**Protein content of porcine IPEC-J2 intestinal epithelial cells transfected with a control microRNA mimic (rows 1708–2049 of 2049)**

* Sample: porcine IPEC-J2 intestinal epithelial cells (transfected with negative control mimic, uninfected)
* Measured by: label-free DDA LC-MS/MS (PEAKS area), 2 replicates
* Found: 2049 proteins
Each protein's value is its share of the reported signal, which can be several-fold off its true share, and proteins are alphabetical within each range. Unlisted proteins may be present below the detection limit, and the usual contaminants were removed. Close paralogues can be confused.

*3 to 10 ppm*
* ABCF2 – ATP-binding cassette sub-family F (GCN20) member 2 [F1SSL4]
* ACOX1 – Acyl-coenzyme A oxidase [A0A287A7S9]
* ACSS2 – Propionate--CoA ligase [A0A287BEZ5]
* AKAP12 – A-kinase anchoring protein 12 [A0A287A3A3]
* APEH – Acylamino-acid-releasing enzyme [P19205]
* ARF6 – ADP-ribosylation factor 6 [Q007T5]
* ARL6IP1 – Uncharacterized protein [A0A5G2QX10]
* ARMC10 – Armadillo repeat containing 10 [F1SB68]
* ARMT1 – Sugar phosphate phosphatase [F1S7W3]
* ASAH1 – N-acylsphingosine amidohydrolase 1 [F1SES5]
* ATP13A1 – Endoplasmic reticulum transmembrane helix translocase [F1S7C4]
* ATP1B3 – Uncharacterized protein [F1SKG6]
* ATP2B1 – Calcium-transporting ATPase [F1SPZ4]
* ATP6V1D – V-type proton ATPase subunit D [A0A286ZJL5]
* BAK1 – BCL2 antagonist/killer 1 [A0A286ZMF6]
* BYSL – Uncharacterized protein [I3LH38]
* CD61 – Integrin beta [Q95JH1]
* CDCP1 – CUB domain containing protein 1 [F1SRD0]
* COG1 – Conserved oligomeric Golgi complex subunit 1 [A0A286ZIG9]
* COG5 – Conserved oligomeric Golgi complex subunit 5 [A0A286ZXJ1]
* COL7A1 – Uncharacterized protein [F1SKM1]
* COPG2 – Coatomer subunit gamma [A0A286ZQ12]
* COX7A2L – Cytochrome c oxidase subunit 7A2 like [F1S4V0]
* CROT – Carnitine O-octanoyltransferase [A0A286ZT09]
* CSTF1 – Cleavage stimulation factor 50 kDa subunit [A5GFW3]
* CTBP1 – C-terminal binding protein 1 [A0A287AM09]
* CTRC – Uncharacterized protein [F1SUW3]
* CUL4B – Uncharacterized protein [A0A286ZUX3]
* CWC22 – CWC22 spliceosome associated protein homolog [F1RYP5]
* CYP20A1 – Uncharacterized protein [A0A286ZRL3]
* D2HGDH – FAD-binding PCMH-type domain-containing protein [A0A287B6H6]
* DBT – Dihydrolipoamide acetyltransferase component of pyruvate dehydrogenase complex [A0A5G2QFH7]
* DDX24 – RNA helicase [F1SCG7]
* DHRS1 – Dehydrogenase/reductase 1 [A0A287A326]
* DNPEP – Aspartyl aminopeptidase [F1SR76]
* DPP9 – Dipeptidyl peptidase 9 [I3LM79]
* ECM1 – Extracellular matrix protein 1 [A0A287BHL7]
* EIF2B2 – Eukaryotic translation initiation factor 2B subunit beta [A0A287ATH2]
* EIF4A2 – RNA helicase [F6Q8Z7]
* EIF4EBP3 – ANK_REP_REGION domain-containing protein [A0A5G2Q6U4]
* ELOB – Ubiquitin-like domain-containing protein [F1SUG4]
* ELP1 – Elongator complex protein 1 [A0A5G2Q900]
* EMC8 – ER membrane protein complex subunit 8 [A0A480K332]
* EPHA2 – Receptor protein-tyrosine kinase [F1SUT8]
* F11R – Junctional adhesion molecule 1 [A0A5K1V5T2]
* FADS1 – Fatty acid desaturase 1 [K7N7E5]
* FAF2 – FAS-associated factor 2 [A0A286ZMY6]
* FBXO22 – F-box only protein 22 isoform a [A0A287BQ70]
* FKBP8 – Peptidylprolyl isomerase [F1S912]
* FLII – FLII actin remodeling protein [A0A287BPH8]
* GALNS – N-acetylgalactosamine-6-sulfatase [Q8WNQ7]
* GAPDHS – Glyceraldehyde-3-phosphate dehydrogenase [F1RM74]
* GFM2 – Ribosome-releasing factor 2 mitochondrial [A0A5G2QIE1]
* GIPC1 – GIPC PDZ domain containing family member 1 [A0A287AQ17]
* GLMP – Glycosylated lysosomal membrane protein [F1RP16]
* GLUL – Glutamine synthetase [P46410]
* GMPR2 – GMP reductase [A0A5G2R2M5]
* GNL1 – CP-type G domain-containing protein [A0A287ASD3]
* GNL3 – Guanine nucleotide-binding protein-like 3 [F1SH97]
* H1-0 – Histone H1.0 [A0A287BQW3]
* HGH1 – Protein HGH1 homolog [I3LR72]
* HGS – Hepatocyte growth factor-regulated tyrosine kinase substrate [A0A286ZNN3]
* HSPA14 – Heat shock 70 kDa protein 14 [F1RTY7]
* HYI – Putative hydroxypyruvate isomerase [A0A480XGR1]
* IK – IK cytokine [A0A287AEW1]
* IMPDH1 – Inosine-5'-monophosphate dehydrogenase [A0A5G2QZ62]
* IPO8 – Importin 8 [A0A286ZXP3]
* ITGB4 – Integrin beta [A0A5G2QY83]
* ITGB6 – Integrin beta [A0A287AJE9]
* ITPRID2 – ITPR interacting domain containing 2 [A0A287BG65]
* JMJD6 – Jumonji domain containing 6 arginine demethylase and lysine hydroxylase [A0A287BSV9]
* KDM1A – Lysine-specific histone demethylase [F1STX7]
* KRAS – GTPase KRas isoform X2 [A0A287B854]
* KXD1 – 60S ribosomal protein L40 [F1S911]
* KYAT3 – Cysteine-S-conjugate beta-lyase 2 [A0A287BSQ5]
* LEMD3 – Inner nuclear membrane protein Man1 isoform 1 [A0A0K1SB73]
* LIMK2 – LIM domain kinase 2 [A0A287BCH1]
* LLGL1 – LLGL scribble cell polarity complex component 1 [A0A287A6Z8]
* LUC7L – LUC7 like [F1RGX3]
* LY6G6C – Lymphocyte antigen 6 complex locus protein G6c [A0A287ADZ3]
* M6PR – Cation-dependent mannose-6-phosphate receptor isoform 1 [A0A480WYK9]
* MFF – Mitochondrial fission factor [A0A287BJB9]
* MIX23 – Coiled-coil domain-containing protein 58 [A0A5G2QWQ4]
* MRPL28 – 39S ribosomal protein L28 mitochondrial [A0A286ZTW8]
* MSTO1 – Protein misato homolog 1 [F1RX98]
* MTPN – Myotrophin [K9IVW4]
* MYADM – Myeloid associated differentiation marker [A0A5G2QYN7]
* MYH7B – Myosin heavy chain 7B [A0A287B9S1]
* NFKB1 – Nuclear factor NF-kappa-B p105 subunit [A0A287AVR3]
* NNT – Proton-translocating NAD(P)(+) transhydrogenase [A0A286ZZT0]
* NUBP2 – Cytosolic Fe-S cluster assembly factor NUBP2 [A0A287AJA9]
* NUDCD1 – NudC domain-containing protein 1 [F1S1G5]
* NUP133 – Nucleoporin 133 [A0A287AHL6]
* NUP50 – Nucleoporin 50 [F1SJU9]
* OS9 – OS9 endoplasmic reticulum lectin [A0A5G2QZQ4]
* PC – Pyruvate carboxylase [F1RUV5]
* PCCB – Propionyl-CoA carboxylase beta chain mitochondrial [A0A5G2R0T9]
* PCYT2 – CTP:phosphoethanolamine cytidylyltransferase [A0A5G2R685]
* PDCD11 – Programmed cell death 11 [A0A286ZST2]
* PGM1 – Phosphoglucomutase 1 [F1S814]
* PHLDB1 – Pleckstrin homology like domain family B member 1 [A0A5G2RAE0]
* PIK3C2A – Phosphatidylinositol-4-phosphate 3-kinase [I3LLX2]
* PODN – SCP2 domain-containing protein [A0A5G2QMJ3]
* POLR3A – DNA-directed RNA polymerase subunit [F1S2E6]
* PPFIBP1 – PPFIA binding protein 1 [F1SG93]
* PPID – Peptidylprolyl isomerase D [F1RTY6]
* PPP1R13L – Protein phosphatase 1 regulatory subunit 13 like [A0A287BTD2]
* PPP2CB – Serine/threonine-protein phosphatase [A0A5G2R6Q5]
* PRKACA – cAMP-dependent protein kinase catalytic subunit alpha [P36887]
* PTMS – Uncharacterized protein [A0A287B883]
* PUM1 – Pumilio RNA binding family member 1 [A0A287BHU5]
* RAB22A – RAB22A member RAS oncogene family [A5GHL0]
* RABAC1 – Prenylated Rab acceptor protein 1 [Q52NJ0]
* RAD21 – Double-strand-break repair protein rad21 homolog [F1S1K0]
* RAD23B – UV excision repair protein RAD23 [F1SP32]
* RAD50 – Zinc-hook domain-containing protein [A0A287ASM3]
* RALB – Small monomeric GTPase [I3LV17]
* RAP1B – Ras-related protein Rap-1b isoform 1 [A0A286ZVJ2]
* RFC5 – Replication factor C subunit 5 [A0A5G2R0U3]
* RPAP3 – RNA polymerase II associated protein 3 [A0A287A4S4]
* RPIA – Ribose-5-phosphate isomerase [A2TLM1]
* RPL7L1 – Large ribosomal subunit protein uL30 [A5GFQ0]
* RPS28 – Small ribosomal subunit protein eS28 [Q6QAT1]
* RPS6KB1 – Ribosomal protein S6 kinase [A0A5G2R4X6]
* RRAGC – Ras-related GTP-binding protein [A0A287ASH4]
* SAMM50 – SAMM50 sorting and assembly machinery component [A0A287A9I6]
* SCYL2 – SCY1 like pseudokinase 2 [F1SQU2]
* SDHB – Succinate dehydrogenase [ubiquinone] iron-sulfur subunit mitochondrial [A0A5G2R1P2]
* SEC11A – Signal peptidase complex catalytic subunit SEC11 [A0A5G2R563]
* SERPINE2 – Serpin family E member 2 [A0A5G2QVB2]
* SLC20A2 – Phosphate transporter [I3L7K6]
* SLC25A13 – Solute carrier family 25 member 13 [A0A5G2QD37]
* SMC1A – Structural maintenance of chromosomes protein [F2Z5A8]
* SMN1 – Tudor domain-containing protein [A0A5G2QJ09]
* SPAG1 – Sperm-associated antigen 1 [F1S0Q3]
* SPINT1 – Serine peptidase inhibitor Kunitz type 1 [A0A287BCY0]
* SRP14 – Signal recognition particle 14 kDa protein [F1SS29]
* SRP19 – Signal recognition particle 19 [F1RLG4]
* STX5 – Syntaxin 5 [I3LPE5]
* SUCLA2 – Succinate--CoA ligase [F1RK10]
* SUPV3L1 – ATP-dependent RNA helicase SUPV3L1 mitochondrial [F1SUG1]
* TBL2 – Transducin beta like 2 [F1RJN4]
* TERB1 – NEDD8-activating enzyme E1 regulatory subunit [A0A5G2R3T5]
* TOX4 – TOX high mobility group box family member 4 [I3LAV9]
* TRIM16 – Tripartite motif containing 16 [A0A287BSK0]
* TRIP13 – Pachytene checkpoint protein 2 homolog [D3K5L7]
* TRMT1 – tRNA (guanine(26)-N(2))-dimethyltransferase [F1SD98]
* TSPAN13 – Tetraspanin-13 [F1SEI8]
* TUBB4A – Tubulin beta chain [F2Z5K5]
* TUBB6 – Tubulin beta chain [A0A287B749]
* TUBGCP2 – Gamma-tubulin complex component [F1SCV1]
* TUBGCP3 – Gamma-tubulin complex component [F1RN46]
* UBAP2 – Ubiquitin associated protein 2 [A0A287AAE6]
* UBE2V2 – Ubiquitin conjugating enzyme E2 V2 [A0A5G2R6G7]
* UBE3A – Ubiquitin-protein ligase E3A [A0A5G2QMZ0]
* UBLCP1 – Nuclear proteasome inhibitor UBLCP1 [A0A5G2QQI4]
* UFC1 – Ubiquitin-fold modifier-conjugating enzyme 1 [F2Z530]
* VPS51 – Vacuolar protein sorting-associated protein 51 homolog [A0A287AGP8]
* WASL – Neural Wiskott-Aldrich syndrome protein [A0A287ATX4]
* WDR12 – Ribosome biogenesis protein WDR12 [F1SHE8]
* WDR82 – WD repeat domain 82 [F2Z5U3]
* WTAP – Female-lethal(2)D homolog [A0A287A7H5]
* YKT6 – Longin domain-containing protein [F1SSG1]

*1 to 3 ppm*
* AARSD1 – Alanyl-tRNA editing protein Aarsd1 [A0A287BF30]
* ABRACL – ABRA C-terminal-like protein [F1S6Z3]
* ACAA2 – Acetyl-CoA acyltransferase 2 [F6PZX4]
* ACTN2 – Actinin alpha 2 [A0A5G2QP94]
* ADK – Adenosine kinase [A0A286ZZS1]
* AHNAK2 – PDZ domain-containing protein [A0A287BNG8]
* AMPD3 – AMP deaminase [A0A287BD33]
* ARAP1 – ArfGAP with RhoGAP domain ankyrin repeat and PH domain 1 [A0A5G2QQ18]
* ARHGAP21 – Rho GTPase activating protein 21 [I3LDR4]
* ASCC3 – Activating signal cointegrator 1 complex subunit 3 [F1RYR4]
* ASPSCR1 – ASPSCR1 tether for SLC2A4 UBX domain containing [A0A287BCG1]
* BPNT1 – 3'(2') 5'-bisphosphate nucleotidase 1 [A0A5G2RIY8]
* BROX – BRO1 domain- and CAAX motif-containing protein [A0A5G2RK25]
* BTF3 – Transcription factor BTF3 [A0A287BJ88]
* CDK11B – Protein kinase domain-containing protein [A0A5G2QF59]
* CHMP6 – Charged multivesicular body protein 6 [F1RZY6]
* CISD2 – CDGSH iron sulfur domain 2 [F1S108]
* CLASP2 – Cytoplasmic linker associated protein 2 [F1RRD7]
* CLIP2 – Uncharacterized protein [F1RJL6]
* CNP – 2' 3'-cyclic-nucleotide 3'-phosphodiesterase [A0A286ZZ12]
* COBLL1 – Cordon-bleu WH2 repeat protein like 1 [A0A287BHT3]
* COL18A1 – Collagen type XVIII alpha 1 chain [A0A287BQN5]
* CUL1 – Cullin 1 [F1SAD7]
* CWC15 – Spliceosome-associated protein CWC15 homolog [F1STJ3]
* CXADR – CXADR Ig-like cell adhesion molecule [A0A286ZRH9]
* DDX10 – RNA helicase [A0A286ZV62]
* DDX54 – ATP-dependent RNA helicase DDX54 [A0A287BH58]
* DNAAF5 – Dynein axonemal assembly factor 5 [F1RIY8]
* DNTTIP2 – Deoxynucleotidyltransferase terminal interacting protein 2 [F1S537]
* DOCK7 – Dedicator of cytokinesis 7 [F1S7Z8]
* DPH5 – Diphthine methyl ester synthase [F1S569]
* DPP7 – Dipeptidyl peptidase 7 [A0A5G2QK18]
* DYNLL1 – Dynein light chain [D9U8D1]
* EDEM3 – alpha-1 2-Mannosidase [F1S3N9]
* EI24 – EI24 autophagy associated transmembrane protein [A0A287B0K4]
* ELOC – Elongin-C [F2Z545]
* EPB41 – Protein 4.1 [A0A287BAZ3]
* EPS15 – Epidermal growth factor receptor pathway substrate 15 [A0A287AX51]
* EXOC7 – Exocyst complex component 7 [A0A287B8J6]
* F1RPY4 – Large ribosomal subunit protein eL22
* FARP1 – FERM ARH/RhoGEF and pleckstrin domain protein 1 [A0A5G2R9Q6]
* FDX1 – Adrenodoxin, mitochondrial [P00258]
* FDXR – NADPH:adrenodoxin oxidoreductase mitochondrial [A0A287B6C5]
* FMR1 – Synaptic functional regulator FMR1 [K7GNF4]
* FXR1 – Uncharacterized protein [A0A286ZS04]
* GATAD2A – GATA zinc finger domain containing 2A [A0A286ZYU3]
* GEMIN4 – Gem nuclear organelle associated protein 4 [A0A287BKG3]
* GGA3 – Golgi associated gamma adaptin ear containing ARF binding protein 3 [A0A287BF21]
* GLG1 – Golgi apparatus protein 1 [A0A5G2R7B7]
* GNAI3 – G protein subunit alpha i3 [Q06AS8]
* GOLGB1 – Golgin B1 [A0A5G2QR43]
* H2BC11 – Histone H2B [A0A287A7G8]
* HEXB – Beta-hexosaminidase subunit beta [Q29548]
* HK2 – Hexokinase [A0A5G2R6R1]
* HMGN1 – Uncharacterized protein [A0A5G2QQN1]
* IBA57 – Iron-sulfur cluster assembly factor IBA57 [A0A5G2QMR2]
* IST1 – IST1 homolog [A0A286ZZ18]
* KIF1A – Uncharacterized protein [A0A5G2QUB2]
* KIF3A – Kinesin-like protein [F1RJV1]
* KIF3B – Kinesin-like protein [F1S519]
* KPNA1 – Karyopherin subunit alpha 1 [I3L9F7]
* LAMA3 – Laminin subunit alpha 3 [F1SBB3]
* LAMP2 – Lysosomal associated membrane protein 2 [A0A287B836]
* LARS2 – Leucyl-tRNA synthetase [F1SNZ5]
* LOC100155249 – IF rod domain-containing protein [A0A287BQI8]
* LOC100526209 – Ribonucleoprotein PTB-binding 1 [F1S3K7]
* LOC100626199 – Retinol dehydrogenase 16 [A0A5G2RH37]
* LOC102167522 – Uncharacterized protein [A0A5G2R965]
* LOC110257910 – Ubiquitin-activating enzyme E1 [A0A287A3T5]
* LRRC40 – Uncharacterized protein [F1S833]
* MGLL – Monoglyceride lipase [A0A286ZUB0]
* MRTO4 – Ribosome assembly factor mrt4 [A0A286ZIJ2]
* MST1R – Receptor protein-tyrosine kinase [A0A286ZJ49]
* MT1E – Metallothionein-1E [P79431]
* MTA2 – Metastasis associated 1 family member 2 [F1RPX1]
* MTX2 – Metaxin-2 [A0A5G2RKU5]
* MYO5B – Uncharacterized protein [A0A287B669]
* NCCRP1 – NCCRP1 F-box associated domain containing [I3LR13]
* NDUFA12 – NADH dehydrogenase [ubiquinone] 1 alpha subcomplex subunit 12 [F1SQP4]
* NDUFA5 – Complex I subunit B13 [A0A5G2R584]
* NDUFA6 – Complex I-B14 [F1SJP6]
* NELFA – Negative elongation factor complex member A [A0A5G2QT16]
* NELFB – Negative elongation factor complex member B [A0A287BM68]
* NOL10 – Nucleolar protein 10 [A0A287ADA0]
* NT5DC2 – 5'-nucleotidase domain containing 2 [A0A5G2QFN4]
* NUP160 – Nucleoporin 160 [F1SIF8]
* NUP88 – Nucleoporin 88 [A0A287A9U8]
* OPTN – Optineurin [A0A287A3J9]
* PAF1 – RNA polymerase II-associated factor 1 homolog [A0A5G2R544]
* PAPSS1 – 3'-phosphoadenosine-5'-phosphosulfate synthase [A0A287A7F4]
* PEA15 – 15 kDa phosphoprotein enriched in astrocytes [A0A287AGA5]
* PHLDB2 – Pleckstrin homology like domain family B member 2 [A0A5G2R4D1]
* PIP4K2A – Phosphatidylinositol 5-phosphate 4-kinase type-2 alpha [O13010]
* PPIC – Peptidyl-prolyl cis-trans isomerase [A0A5G2RB35]
* PPP4C – Serine/threonine-protein phosphatase [M3VK32]
* PTK2 – Non-specific protein-tyrosine kinase [A0A287BRP4]
* PTMA – Uncharacterized protein [A0A5G2RFE7]
* PUM3 – Pumilio RNA binding family member 3 [F1SJG9]
* PWP2 – Uncharacterized protein [A0A5G2QKE2]
* RANBP6 – RAN binding protein 6 [F1SMM3]
* RAP1A – RAP1A member of RAS oncogene family [F2Z5K3]
* RCN1 – Reticulocalbin-1 [F1SGP8]
* RDH13 – Retinol dehydrogenase 13 [A0A286ZWN9]
* RELCH – LisH domain and HEAT repeat-containing protein KIAA1468 isoform b [A0A287AJI7]
* RHOT1 – Ras homolog family member T1 [A0A5G2QWH3]
* SCAF8 – SR-related CTD associated factor 8 [A0A287BRN4]
* SEC61B – Protein transport protein Sec61 subunit beta [A0A287BMU4]
* SECISBP2L – SECIS binding protein 2 like [A0A287A2X8]
* SFXN3 – Sidoreflexin [I3LTQ6]
* SIRT5 – NAD-dependent protein deacylase sirtuin-5 mitochondrial [A0A287AF07]
* SKIV2L – Ski2 like RNA helicase [A0A286ZKF2]
* SLC25A10 – Solute carrier family 25 member 10 [A0A287ASR0]
* SLC25A31 – ADP/ATP translocase [F1RRA6]
* SLC9A3R1 – Na(+)/H(+) exchange regulatory cofactor NHE-RF [A0A5G2R543]
* SLK – Non-specific serine/threonine protein kinase [F1S5P2]
* SMARCA4 – SWI/SNF related matrix associated actin dependent regulator of chromatin subfamily a member 4 [A0A5G2RH57]
* SNTB2 – Syntrophin beta 2 [I3LDU9]
* SPINT2 – Serine peptidase inhibitor Kunitz type 2 [A0A287BHH9]
* SPPL2B – Signal peptide peptidase like 2B [A0A287BCL8]
* SPTBN1 – Spectrin beta chain [A0A287BDN2]
* SRC – Tyrosine-protein kinase [F1SEK8]
* SRSF9 – Uncharacterized protein [F1RJJ0]
* STRBP – Spermatid perinuclear RNA-binding protein [A0A5G2QS05]
* SUPT5H – Transcription elongation factor SPT5 [A0A287BKE7]
* SUPT6H – Transcription elongation factor spt6 [F1RNB0]
* SYNE2 – Spectrin repeat containing nuclear envelope protein 2 [F1SRR5]
* TAOK3 – TAO kinase 3 [F1RKG9]
* TARS2 – Threonyl-tRNA synthetase [A0A5G2R8I2]
* TBC1D23 – TBC1 domain family member 23 [A0A5G2QCK1]
* TEX10 – Testis expressed 10 [F1SSD0]
* TJP1 – Tight junction protein 1 [A0A287AHM9]
* TMEM106B – Uncharacterized protein [A0A287B4J0]
* TMEM268 – V-type proton ATPase subunit G [A0A287AKZ9]
* TNS3 – Tensin 3 [A0A287BQG7]
* TOP2B – DNA topoisomerase 2 [A0A5G2R5Z1]
* TRMT1L – TRMT1-like protein [A0A5G2QKR8]
* TSEN34 – tRNA-splicing endonuclease subunit Sen34 [A0A287B1K2]
* UBA3 – NEDD8-activating enzyme E1 catalytic subunit [A0A5G2QVD2]
* UBE2O – Ubiquitin conjugating enzyme E2 O [I3L6C1]
* UTRN – Uncharacterized protein [A0A5G2R557]
* VLDLR – Very low-density lipoprotein receptor [A0A287B8Q9]
* VPS11 – Vacuolar protein sorting-associated protein 11 homolog [F1SAH7]
* VPS25 – ESCRT-II complex subunit VPS25 [A0A287AAM6]
* VTI1B – Vesicle transport through interaction with t-SNAREs 1B [F1SA25]
* WDR11 – WD repeat domain 11 [A0A5G2QMU0]
* XPO6 – Exportin-6 [F1RFG5]
* XRCC5 – X-ray repair cross complementing 5 [A0A5G2QKD0]
* ZC3H14 – Zinc finger CCCH domain-containing protein 14 [A0A287AP46]

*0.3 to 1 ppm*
* ARFGEF2 – ADP ribosylation factor guanine nucleotide exchange factor 2 [A0A5G2QXW0]
* ARSA – Arylsulfatase A [A0A5G2QNM2]
* BACH1 – BTB domain and CNC homolog 1 [A0A287AK93]
* BCAT2 – Branched-chain-amino-acid aminotransferase mitochondrial [A0A287AGJ3]
* CD109 – CD109 antigen isoform 1 preproprotein [K7GKY0]
* CDC42BPG – Non-specific serine/threonine protein kinase [F1RQR3]
* CHMP2B – Charged multivesicular body protein 2B [F2Z5Q1]
* COASY – Bifunctional coenzyme A synthase [A0A5S6H9E2]
* CPSF2 – Cleavage and polyadenylation specificity factor subunit 2 [A0A287A6V2]
* DCLK2 – Doublecortin like kinase 2 [F1RS88]
* DDX50 – RNA helicase [F1SUG8]
* G3BP1 – G3BP stress granule assembly factor 1 [A0A287AAD3]
* GTF2F1 – Transcription initiation factor IIF subunit alpha [F1SBT5]
* GTPBP4 – Nucleolar GTP-binding protein 1 [I3LJI6]
* HEATR5B – HEAT repeat containing 5B [A0A287ANC5]
* MAP7 – Microtubule associated protein 7 [A0A287B9U0]
* MFGE8 – Lactadherin [A0A5G2QNF2]
* MRPL23 – Uncharacterized protein [A0A286ZZC6]
* MRPS9 – 28S ribosomal protein S9 mitochondrial [I3LU08]
* NRAS – GTPase NRas [Q2MJK3]
* NXF1 – Nuclear RNA export factor 1 [I3LNX4]
* PALS1 – MAGUK p55 subfamily member 5 [A0A286ZSZ2]
* PAPOLA – Poly(A) polymerase [A0A287ABK2]
* PPM1B – Protein-serine/threonine phosphatase [A0A5G2QC54]
* RPN1 – Dolichyl-diphosphooligosaccharide--protein glycosyltransferase subunit 1 [A0A287BR84]
* RRP12 – Ribosomal RNA processing 12 homolog [F1S8Y8]
* SLC22A18 – Solute carrier family 22 member 18 [A0A5G2QCH1]
* THOC2 – THO complex subunit 2 [F1RU72]
* YBX2 – Y-box binding protein 2 [F1SFU0]

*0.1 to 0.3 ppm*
* ACTR1A – Actin related protein 1A [A0A287A059]
* SCRIB – Scribble planar cell polarity protein [A0A287AZ68]